== Gsto2 (Glutathione S-transferase omega-2), Mus musculus ==

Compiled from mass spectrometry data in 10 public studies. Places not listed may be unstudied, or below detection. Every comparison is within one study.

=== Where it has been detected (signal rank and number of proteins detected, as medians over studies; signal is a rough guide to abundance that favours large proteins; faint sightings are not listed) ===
- sperm  #1400 of 4200 (3 studies, 430 to 1800)
- testis  #1500 of 4700 (4 studies, 410 to 2100)
- round spermatids  #2300 of 6100 (2 studies, 1200 to 3500)

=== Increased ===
- sorted male germ cells from mouse testis | round spermatids vs late diplotene spermatocytes | 2.5-fold (n=3)

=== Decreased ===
- testis of 11-month-old male mice | human aromatase overexpression (AROM+) vs wild type | 2.7-fold (n=3)
- testis of six-week-old male C57 mice | NHWD870 (4 mg/kg, 3 weeks) vs untreated | 1.7-fold (n=3)